== Ribosomal RNA large subunit methyltransferase F (rlmF), Escherichia coli ==

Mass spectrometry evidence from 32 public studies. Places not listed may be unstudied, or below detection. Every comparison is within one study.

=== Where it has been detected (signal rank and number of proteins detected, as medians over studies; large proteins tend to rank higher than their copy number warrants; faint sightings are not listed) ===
- cultured cells (Escherichia coli with Escherichia phage hildybeyeler) | #980 of 2400 (1 study)
- cultured cells (Escherichia coli with Escherichia virus T7) | #1200 of 2700 (1 study)
- cultured cells | #1200 of 2200 (24 studies, middle half 1100 to 1300)
- biofilm | #1700 of 2400 (1 study)

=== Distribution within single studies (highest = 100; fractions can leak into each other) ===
- fractions of cultured cells: membrane vesicles, gradient fraction 2 100, membrane vesicles, gradient fraction 11 70, membrane vesicles, gradient fraction 10 53, membrane vesicles 51, down to membrane vesicles, gradient fraction 5 31

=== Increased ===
- 90 min outgrowth vs stationary phase (0 min) — Escherichia coli K-12 cells growing in LB — 6-fold (n=2)
- lon E240K suppressor vs rnpA49 parent, both at 30 C — Escherichia coli K-12 MG1655 cultures — 1.3-fold (n=2)
- corramycin (0.125x MIC) vs DMSO — Escherichia coli ATCC 25922 cells grown in LB to early stationary phase — 1.8-fold (n=4)

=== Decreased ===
- norvaline added vs no addition, editing-deficient IleRS — Escherichia coli K-12 cells — 1.5-fold (n=4)
- periplasmic hGH production (OmpA signal peptide) vs empty vector — Escherichia coli W3110 Δrha cells carrying a rhamnose-inducible expression vector, grown in LB — quantified only in empty vector (n=3)
- periplasmic hGH production (PhoA signal peptide) vs empty vector — Escherichia coli W3110 Δrha cells carrying a rhamnose-inducible expression vector, grown in LB — 2.4-fold (n=3)
- aerobic vs anaerobic growth, wild type — Escherichia coli K-12 MG1655 cells grown in MOPS glucose minimal medium — 1.6-fold (n=3)
- exponential phase vs lag phase — Escherichia coli K-12 DH5α cells grown in M9LB medium — 1.4-fold (n=3)